Title: PETE (Plastocyanin, chloroplastic), Chlamydomonas reinhardtii

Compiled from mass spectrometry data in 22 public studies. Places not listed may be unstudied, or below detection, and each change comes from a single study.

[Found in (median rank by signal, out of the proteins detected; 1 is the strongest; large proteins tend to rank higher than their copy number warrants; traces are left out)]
- cultured cells  rank 46 of 2600 (18 studies, middle half 16 to 130)

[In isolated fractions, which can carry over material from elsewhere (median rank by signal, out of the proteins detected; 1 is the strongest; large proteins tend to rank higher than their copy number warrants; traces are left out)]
- cultured cells, thylakoids  rank 49 of 2200 (1 study)
- cultured cells, thylakoid membranes  rank 230 of 1300 (1 study)
- cultured cells, culture medium  rank 190 of 690 (1 study)

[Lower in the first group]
- 0.2 M NaCl for 18 h vs time-matched control without added NaCl [cultures of Chlamydomonas reinhardtii low-starch strain CC-4325 sta1-1 grown in TAP medium]: 1.9-fold (n=2)
- high light for 24 h vs normal light [Chlamydomonas reinhardtii cells grown photoautotrophically in TP medium (strains CC-124, CC-125 and CC-4375 IFT46::YFP)]: 1.5-fold (n=12)

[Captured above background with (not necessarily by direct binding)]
- uL5c-HA pull-down vs untagged control, both after 15 min at 40 °C [anti-HA pull-downs of plastid ribosomes (uL5c-HA) from Chlamydomonas reinhardtii CC-1690 cells vs anti-HA pull-downs from Chlamydomonas reinhardtii CC-1690 cells without HA-tagged protein]: quantified only in L5-HA 15 min heat (n=3)

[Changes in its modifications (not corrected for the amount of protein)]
- S117 phosphorylation (P18068): high light for 24 h vs normal light [Chlamydomonas reinhardtii cells grown photoautotrophically in TP medium (strains CC-124, CC-125 and CC-4375 IFT46::YFP)]: 2.6-fold lower (n=12)
- S57 phosphorylation (P18068): high light for 24 h vs normal light [Chlamydomonas reinhardtii cells grown photoautotrophically in TP medium (strains CC-124, CC-125 and CC-4375 IFT46::YFP)]: 2-fold lower (n=12)
- T115 phosphorylation (P18068): high light for 24 h vs normal light [Chlamydomonas reinhardtii cells grown photoautotrophically in TP medium (strains CC-124, CC-125 and CC-4375 IFT46::YFP)]: 1.6-fold lower (n=12)